## S1 domain-containing RBP (At1g12800) in Arabidopsis thaliana

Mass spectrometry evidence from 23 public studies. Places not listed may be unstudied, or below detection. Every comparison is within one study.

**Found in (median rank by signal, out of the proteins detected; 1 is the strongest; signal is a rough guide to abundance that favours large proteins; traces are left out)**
* rosette; #1100 of 3800 (3 studies, 870 to 2000)
* leaf; #1200 of 3000 (5 studies, 920 to 1700)
* seedling; #1700 of 4700 (9 studies, middle half 990 to 2300)
* shoot; #1900 of 6000 (3 studies, 1700 to 4400)
* whole plant; #2100 of 4800 (4 studies, 2000 to 2300)

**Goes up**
* clpc1 mutant vs wild type [seedlings of Arabidopsis thaliana Col-0]: 2.8-fold (n=3)
* 48 h phosphate resupply vs continued phosphate starvation [shoots of Arabidopsis thaliana seedlings]: 3.4-fold (n=4)

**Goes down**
* bpg2 mutant with heterozygous uS10c deletion vs wild type [3-day-old Arabidopsis thaliana seedlings]: 2.4-fold (n=3)
* carbon starvation vs control with carbon [Arabidopsis thaliana Col-0 plants]: 1.7-fold (n=4)
* nitrogen starvation vs control with nitrogen [Arabidopsis thaliana Col-0 plants]: 3-fold (n=4)
* nitrogen starvation vs control with nitrogen, in atg5 knockout [Arabidopsis thaliana plants]: 19-fold (n=4)
* carbon starvation vs control with carbon, in atg7 knockout [Arabidopsis thaliana plants]: 2.2-fold (n=4); this study has 3 more such comparisons

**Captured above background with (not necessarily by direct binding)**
* ACINUS ΔRSB-TurboID pull-down vs YFP-TurboID control [streptavidin pull-downs from biotin-treated Arabidopsis thaliana seedlings expressing TurboID fusions]: 2.1-fold (n=3)